**Protein composition of wild-type mouse tibialis anterior muscle [1-189 of 2655]**

Tibialis anterior, a predominantly fast-twitch hindlimb muscle, was taken from adult wild-type mice that served as controls in a study of muscle-specific loss of the acetyltransferases p300 and CBP. Whole-muscle homogenates were digested and the peptides measured by isobaric-tag mass spectrometry.

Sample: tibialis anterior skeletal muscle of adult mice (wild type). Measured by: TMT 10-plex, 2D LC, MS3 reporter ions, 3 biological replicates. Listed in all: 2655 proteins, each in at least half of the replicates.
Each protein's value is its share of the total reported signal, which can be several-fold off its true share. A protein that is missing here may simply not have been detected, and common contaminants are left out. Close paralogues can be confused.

| rank | gene name | accession | name | abundance (%) |
| --- | --- | --- | --- | --- |
| 1 | Ttn | A2ASS6 | Titin | 15 |
| 2 | Ckm | P07310 | Creatine kinase M-type | 5.5 |
| 3 | Myl11 | P97457 | Myosin regulatory light chain 11 | 5.3 |
| 4 | Myh4 | Q5SX39 | Myosin-4 | 4.2 |
| 5 | Pvalb | P32848 | Parvalbumin alpha | 3.4 |
| 6 | Neb | E9Q1W3 | Nebulin | 3.2 |
| 7 | Myl1 | P05977 | Myosin light chain 1/3, skeletal muscle isoform | 2.8 |
| 8 | Atp2a1 | Q8R429 | Sarcoplasmic/endoplasmic reticulum calcium ATPase 1 | 2.4 |
| 9 | Myh1 | Q5SX40 | Myosin-1 | 2.1 |
| 10 | Pygm | Q9WUB3 | Glycogen phosphorylase, muscle form | 1.5 |
| 11 | Eno3 | P21550 | Beta-enolase | 1.4 |
| 12 | Pkm | P52480 | Pyruvate kinase PKM | 1.3 |
| 13 | Tpm2 | P58774 | Tropomyosin beta chain | 1.1 |
| 14 | Tpm1 | P58771 | Tropomyosin alpha-1 chain | 1.1 |
| 15 | Myom2 | Q14BI5 | Myomesin 2 | 1.1 |
| 16 | Mybpc2 | Q5XKE0 | Myosin-binding protein C, fast-type | 1.1 |
| 17 | Atp5f1a | Q03265 | ATP synthase F(1) complex subunit alpha, mitochondrial | 1.1 |
| 18 | Mb | P04247 | Myoglobin | 0.96 |
| 19 | Ca3 | P16015 | Carbonic anhydrase 3 | 0.91 |
| 20 | Actn3 | O88990 | Alpha-actinin-3 | 0.89 |
| 21 | Tnnt3 | Q9QZ47 | Troponin T, fast skeletal muscle | 0.8 |
| 22 | Myom1 | Q62234 | Myomesin-1 | 0.79 |
| 23 | Alb | P07724 | Albumin | 0.77 |
| 24 | Slc25a4 | P48962 | ADP/ATP translocase 1 | 0.72 |
| 25 | Tnni2 | P13412 | Troponin I, fast skeletal muscle | 0.71 |
| 26 | Acta1 | P68134 | Actin, alpha skeletal muscle | 0.68 |
| 27 | Mybpc1 | D3YU50 | Myosin-binding protein C, slow-type | 0.65 |
| 28 | Actn2 | Q9JI91 | Alpha-actinin-2 | 0.65 |
| 29 | Atp5f1b | P56480 | ATP synthase F(1) complex catalytic subunit beta, mitochondrial | 0.65 |
| 30 | Plec | Q9QXS1 | Plectin | 0.64 |
| 31 | Pgam2 | O70250 | Phosphoglycerate mutase 2 | 0.63 |
| 32 | Hba | P01942 | Hemoglobin subunit alpha | 0.62 |
| 33 | Casq1 | O09165 | Calsequestrin-1 | 0.62 |
| 34 | Aco2 | Q99KI0 | Aconitate hydratase, mitochondrial | 0.61 |
| 35 | Ckmt2 | Q6P8J7 | Creatine kinase S-type, mitochondrial | 0.58 |
| 36 | Ldha | P06151 | L-lactate dehydrogenase A chain | 0.52 |
| 37 | Flnc | Q8VHX6 | Filamin-C | 0.52 |
| 38 | Tpi1 | P17751 | Triosephosphate isomerase | 0.48 |
| 39 | Mdh2 | P08249 | Malate dehydrogenase, mitochondrial | 0.45 |
| 40 | Ryr1 | E9PZQ0 | Ryanodine receptor 1 | 0.43 |
| 41 | Tnnc2 | P20801 | Troponin C, skeletal muscle | 0.41 |
| 42 | Myh2 | G3UW82 | Myosin-2 | 0.38 |
| 43 | Ak1 | Q9R0Y5 | Adenylate kinase isoenzyme 1 | 0.37 |
| 44 | Got2 | P05202 | Aspartate aminotransferase, mitochondrial | 0.37 |
| 45 | Srl | Q7TQ48 | Sarcalumenin | 0.35 |
| 46 | Ldb3 | Q9JKS4 | LIM domain-binding protein 3 | 0.35 |
| 47 | Fhl1 | P97447 | Four and a half LIM domains protein 1 | 0.33 |
| 48 | Pfkm | P47857 | ATP-dependent 6-phosphofructokinase, muscle type | 0.32 |
| 49 | Pgk1 | P09411 | Phosphoglycerate kinase 1 | 0.29 |
| 50 | Hbb-b1 | P02088 | Hemoglobin subunit beta-1 | 0.28 |
| 51 | Obscn | A2AAJ9 | Obscurin | 0.27 |
| 52 | Vdac1 | Q60932 | Non-selective voltage-gated ion channel VDAC1 | 0.27 |
| 53 | Sucla2 | Q9Z2I9 | Succinate--CoA ligase [ADP-forming] subunit beta, mitochondrial | 0.22 |
| 54 | Agl | F8VPN4 | Amylo-1,6-glucosidase, 4-alpha-glucanotransferase | 0.22 |
| 55 | Gpi | P06745 | Glucose-6-phosphate isomerase | 0.22 |
| 56 | Fabp3 | P11404 | Fatty acid-binding protein, heart | 0.22 |
| 57 | Mdh1 | P14152 | Malate dehydrogenase, cytoplasmic | 0.21 |
| 58 | Uqcrc2 | Q9DB77 | Cytochrome b-c1 complex subunit 2, mitochondrial | 0.2 |
| 59 | Eno1 | P17182 | Alpha-enolase | 0.19 |
| 60 | Atp5pb | Q9CQQ7 | ATP synthase peripheral stalk subunit b, mitochondrial | 0.19 |
| 61 | Hadha | Q8BMS1 | Trifunctional enzyme subunit alpha, mitochondrial | 0.18 |
| 62 | Acadvl | P50544 | Very long-chain specific acyl-CoA dehydrogenase, mitochondrial | 0.18 |
| 63 | Gpd1 | P13707 | Glycerol-3-phosphate dehydrogenase [NAD(+)], cytoplasmic | 0.18 |
| 64 | Cryab | P23927 | Alpha-crystallin B chain | 0.17 |
| 65 | Dlst | Q9D2G2 | Dihydrolipoyllysine-residue succinyltransferase component of 2-oxoglutarate dehydrogenase complex, mitochondrial | 0.16 |
| 66 | Cs | Q9CZU6 | Citrate synthase, mitochondrial | 0.16 |
| 67 | Atp5f1c | Q91VR2 | ATP synthase F(1) complex subunit gamma, mitochondrial | 0.16 |
| 68 | Ahnak | E9Q616 | AHNAK nucleoprotein (desmoyokin) | 0.16 |
| 69 | Des | P31001 | Desmin | 0.16 |
| 70 | Acat1 | Q8QZT1 | Acetyl-CoA acetyltransferase, mitochondrial | 0.15 |
| 71 | Col6a3 | E9PWQ3 | Collagen, type VI, alpha 3 | 0.15 |
| 72 | Slc25a3 | Q8VEM8 | Solute carrier family 25 member 3 | 0.15 |
| 73 | H4c1 | P62806 | Histone H4 | 0.14 |
| 74 | Hbb-bt | A8DUK4 | Beta-globin | 0.14 |
| 75 | Acsl1 | P41216 | Long-chain-fatty-acid--CoA ligase 1 | 0.14 |
| 76 | Akr1b1 | P45376 | Aldo-keto reductase family 1 member B1 | 0.14 |
| 77 | Myoz1 | Q9JK37 | Myozenin-1 | 0.14 |
| 78 | Ndufa4 | Q62425 | Cytochrome c oxidase subunit NDUFA4 | 0.14 |
| 79 | Eef2 | P58252 | Elongation factor 2 | 0.14 |
| 80 | Aldoa | P05064 | Fructose-bisphosphate aldolase A | 0.14 |
| 81 | Trdn | E9Q9K5 | Triadin | 0.14 |
| 82 | Ndufs1 | Q91VD9 | NADH-ubiquinone oxidoreductase 75 kDa subunit, mitochondrial | 0.14 |
| 83 | Ugp2 | Q91ZJ5 | UTP--glucose-1-phosphate uridylyltransferase | 0.13 |
| 84 | Immt | Q8CAQ8 | MICOS complex subunit Mic60 | 0.13 |
| 85 | Uqcrc1 | Q9CZ13 | Cytochrome b-c1 complex subunit 1, mitochondrial | 0.13 |
| 86 | Tufm | Q8BFR5 | Elongation factor Tu, mitochondrial | 0.13 |
| 87 | Dld | O08749 | Dihydrolipoyl dehydrogenase, mitochondrial | 0.13 |
| 88 | Cox5b | P19536 | Cytochrome c oxidase subunit 5B, mitochondrial | 0.13 |
| 89 | Acadl | P51174 | Long-chain specific acyl-CoA dehydrogenase, mitochondrial | 0.13 |
| 90 | Ogdh | Q60597 | 2-oxoglutarate dehydrogenase complex component E1 | 0.13 |
| 91 | Pdhb | Q9D051 | Pyruvate dehydrogenase E1 component subunit beta, mitochondrial | 0.12 |
| 92 | Anxa6 | P14824 | Annexin A6 | 0.12 |
| 93 | Idh3a | Q9D6R2 | Isocitrate dehydrogenase [NAD] subunit alpha, mitochondrial | 0.12 |
| 94 | Slc25a12 | Q8BH59 | Electrogenic aspartate/glutamate antiporter SLC25A12, mitochondrial | 0.12 |
| 95 | Fh | P97807 | Fumarate hydratase, mitochondrial | 0.12 |
| 96 | Hspa8 | P63017 | Heat shock cognate 71 kDa protein | 0.12 |
| 97 | Cfl2 | P45591 | Cofilin-2 | 0.12 |
| 98 | Col1a1 | P11087 | Collagen alpha-1(I) chain | 0.12 |
| 99 | Adss1 | P28650 | Adenylosuccinate synthetase isozyme 1 | 0.11 |
| 100 | Dmd | P11531 | Dystrophin | 0.11 |
| 101 | Park7 | Q99LX0 | Parkinson disease protein 7 homolog | 0.11 |
| 102 | Ampd1 | Q3V1D3 | AMP deaminase 1 | 0.11 |
| 103 | Myot | Q9JIF9 | Myotilin | 0.11 |
| 104 | Lama2 | Q60675 | Laminin subunit alpha-2 | 0.11 |
| 105 | Ndufs2 | Q91WD5 | NADH dehydrogenase [ubiquinone] iron-sulfur protein 2, mitochondrial | 0.11 |
| 106 | Myl3 | P09542 | Myosin light chain 3 | 0.11 |
| 107 | Hspd1 | P63038 | 60 kDa heat shock protein, mitochondrial | 0.1 |
| 108 | Acadm | P45952 | Medium-chain specific acyl-CoA dehydrogenase, mitochondrial | 0.1 |
| 109 | Nipsnap2 | O55126 | Protein NipSnap homolog 2 | 0.1 |
| 110 | Sdha | Q8K2B3 | Succinate dehydrogenase [ubiquinone] flavoprotein subunit, mitochondrial | 0.1 |
| 111 | Etfa | Q99LC5 | Electron transfer flavoprotein subunit alpha, mitochondrial | 0.1 |
| 112 | Idh3b | Q91VA7 | Isocitrate dehydrogenase | 0.097 |
| 113 | Mylk2 | Q8VCR8 | Myosin light chain kinase 2, skeletal/cardiac muscle | 0.096 |
| 114 | Pdha1 | P35486 | Pyruvate dehydrogenase E1 component subunit alpha, somatic form, mitochondrial | 0.095 |
| 115 | Hk2 | O08528 | Hexokinase-2 | 0.093 |
| 116 | Smyd1 | P97443 | Histone-lysine N-methyltransferase Smyd1 | 0.092 |
| 117 | Cox7a1 | P56392 | Cytochrome c oxidase subunit 7A1, mitochondrial | 0.092 |
| 118 | Acaa2 | Q8BWT1 | 3-ketoacyl-CoA thiolase, mitochondrial | 0.09 |
| 119 | Gpd2 | Q64521 | Glycerol-3-phosphate dehydrogenase, mitochondrial | 0.089 |
| 120 | Prdx5 | P99029 | Peroxiredoxin-5, mitochondrial | 0.086 |
| 121 | Vcl | Q64727 | Vinculin | 0.086 |
| 122 | Cycs | P62897 | Cytochrome c, somatic | 0.085 |
| 123 | Atp5po | Q9DB20 | ATP synthase peripheral stalk subunit OSCP, mitochondrial | 0.084 |
| 124 | Got1 | P05201 | Aspartate aminotransferase, cytoplasmic | 0.081 |
| 125 | Ndufs7 | Q9DC70 | NADH dehydrogenase [ubiquinone] iron-sulfur protein 7, mitochondrial | 0.08 |
| 126 | Dync1h1 | Q9JHU4 | Cytoplasmic dynein 1 heavy chain 1 | 0.08 |
| 127 | Hbb-b2 | P02089 | Hemoglobin subunit beta-2 | 0.079 |
| 128 | Lmna | P48678 | Prelamin-A/C | 0.079 |
| 129 | Cpt1b | Q924X2 | Carnitine O-palmitoyltransferase 1, muscle isoform | 0.078 |
| 130 | Klhl41 | A2AUC9 | Kelch-like protein 41 | 0.077 |
| 131 | Suclg1 | Q9WUM5 | Succinate--CoA ligase [ADP/GDP-forming] subunit alpha, mitochondrial | 0.076 |
| 132 | Atp5pf | P97450 | ATP synthase peripheral stalk subunit F6, mitochondrial | 0.075 |
| 133 | Lum | P51885 | Lumican | 0.075 |
| 134 | Cacna2d1 | O08532 | Voltage-dependent calcium channel subunit alpha-2/delta-1 | 0.074 |
| 135 | Trim72 | Q1XH17 | Tripartite motif-containing protein 72 | 0.074 |
| 136 | Phka1 | P18826 | Phosphorylase b kinase regulatory subunit alpha, skeletal muscle isoform | 0.074 |
| 137 | Naca | P70670 | Nascent polypeptide-associated complex subunit alpha, muscle-specific form | 0.073 |
| 138 | Uqcrfs1 | Q9CR68 | Cytochrome b-c1 complex subunit Rieske, mitochondrial | 0.072 |
| 139 | Bin1 | O08539 | Myc box-dependent-interacting protein 1 | 0.072 |
| 140 | Col12a1 | Q60847 | Collagen alpha-1(XII) chain | 0.072 |
| 141 | Capzb | P47757 | F-actin-capping protein subunit beta | 0.071 |
| 142 | Lrpprc | Q6PB66 | Leucine-rich PPR motif-containing protein, mitochondrial | 0.071 |
| 143 | Gys1 | Q9Z1E4 | Glycogen [starch] synthase, muscle | 0.071 |
| 144 | Hadhb | Q99JY0 | Trifunctional enzyme subunit beta, mitochondrial | 0.07 |
| 145 | Fabp4 | P04117 | Fatty acid-binding protein, adipocyte | 0.069 |
| 146 | Vcp | Q01853 | Transitional endoplasmic reticulum ATPase | 0.069 |
| 147 | Etfdh | Q921G7 | Electron transfer flavoprotein-ubiquinone oxidoreductase, mitochondrial | 0.069 |
| 148 | Idh2 | P54071 | Isocitrate dehydrogenase [NADP], mitochondrial | 0.069 |
| 149 | Cox6c | Q9CPQ1 | Cytochrome c oxidase subunit 6C | 0.068 |
| 150 | Hspa9 | P38647 | Stress-70 protein, mitochondrial | 0.068 |
| 151 | Calm1 | P0DP26 | Calmodulin-1 | 0.068 |
| 152 | Dcn | P28654 | Decorin | 0.067 |
| 153 | Vdac2 | Q60930 | Non-selective voltage-gated ion channel VDAC2 | 0.066 |
| 154 | Cisd1 | Q91WS0 | CDGSH iron-sulfur domain-containing protein 1 | 0.066 |
| 155 | Prdx2 | Q61171 | Peroxiredoxin-2 | 0.066 |
| 156 | P4hb | P09103 | Protein disulfide-isomerase | 0.066 |
| 157 | Col1a2 | Q01149 | Collagen alpha-2(I) chain | 0.065 |
| 158 | Hspa5 | P20029 | Endoplasmic reticulum chaperone BiP | 0.065 |
| 159 | Ndufa5 | Q9CPP6 | NADH dehydrogenase [ubiquinone] 1 alpha subcomplex subunit 5 | 0.065 |
| 160 | Serpinb6 | Q60854 | Serpin B6 | 0.063 |
| 161 | Nnt | Q61941 | NAD(P) transhydrogenase, mitochondrial | 0.063 |
| 162 | Cox4i1 | P19783 | Cytochrome c oxidase subunit 4 isoform 1, mitochondrial | 0.063 |
| 163 | Cox5a | P12787 | Cytochrome c oxidase subunit 5A, mitochondrial | 0.062 |
| 164 | Eci1 | P42125 | Enoyl-CoA delta isomerase 1, mitochondrial | 0.061 |
| 165 | Lamc1 | P02468 | Laminin subunit gamma-1 | 0.061 |
| 166 | Cacna1s | Q02789 | Voltage-dependent L-type calcium channel subunit alpha-1S | 0.06 |
| 167 | Hadh | Q61425 | Hydroxyacyl-coenzyme A dehydrogenase, mitochondrial | 0.059 |
| 168 | Fbn1 | Q61554 | Fibrillin-1 | 0.059 |
| 169 | Atp1a2 | Q6PIE5 | Sodium/potassium-transporting ATPase subunit alpha-2 | 0.059 |
| 170 | Atp5mg | Q9CPQ8 | ATP synthase F(0) complex subunit g, mitochondrial | 0.058 |
| 171 | Dlat | Q8BMF4 | Dihydrolipoyllysine-residue acetyltransferase component of pyruvate dehydrogenase complex, mitochondrial | 0.058 |
| 172 | Ndufv2 | Q9D6J6 | NADH dehydrogenase [ubiquinone] flavoprotein 2, mitochondrial | 0.058 |
| 173 | Eef1g | Q9D8N0 | Elongation factor 1-gamma | 0.057 |
| 174 | Ndufb5 | Q9CQH3 | NADH dehydrogenase [ubiquinone] 1 beta subcomplex subunit 5, mitochondrial | 0.057 |
| 175 | Ndufa10 | Q99LC3 | NADH dehydrogenase [ubiquinone] 1 alpha subcomplex subunit 10, mitochondrial | 0.057 |
| 176 | Eef1a2 | P62631 | Elongation factor 1-alpha 2 | 0.057 |
| 177 | Uqcrb | Q9D855 | Cytochrome b-c1 complex subunit 7 | 0.056 |
| 178 | Sod1 | P08228 | Superoxide dismutase [Cu-Zn] | 0.056 |
| 179 | Prelp | Q9JK53 | Prolargin | 0.056 |
| 180 | Oxct1 | Q9D0K2 | Succinyl-CoA:3-ketoacid coenzyme A transferase 1, mitochondrial | 0.055 |
| 181 | Col6a2 | Q02788 | Collagen alpha-2(VI) chain | 0.055 |
| 182 | Vim | P20152 | Vimentin | 0.054 |
| 183 | Hspg2 | Q05793 | Basement membrane-specific heparan sulfate proteoglycan core protein | 0.053 |
| 184 | Ywhae | P62259 | 14-3-3 protein epsilon | 0.052 |
| 185 | C3 | P01027 | Complement C3 | 0.052 |
| 186 | Idh3g | P70404 | Isocitrate dehydrogenase [NAD] subunit gamma 1, mitochondrial | 0.052 |
| 187 | Ndufv1 | Q91YT0 | NADH dehydrogenase [ubiquinone] flavoprotein 1, mitochondrial | 0.051 |
| 188 | Vdac3 | Q60931 | Non-selective voltage-gated ion channel VDAC3 | 0.051 |
| 189 | Pdlim5 | Q8CI51 | PDZ and LIM domain protein 5 | 0.051 |

Sarcomeric and fast-fibre proteins dominate: titin, nebulin, the fast myosins Myh4 and Myh1, parvalbumin, fast troponins, alpha-actinin-3 and the SERCA1 calcium pump, along with creatine kinase M and glycolytic enzymes such as beta-enolase and muscle glycogen phosphorylase. Very large proteins like titin and nebulin yield many peptides, which inflates their summed signal relative to their molar amount. Albumin and haemoglobin come from blood retained in the tissue.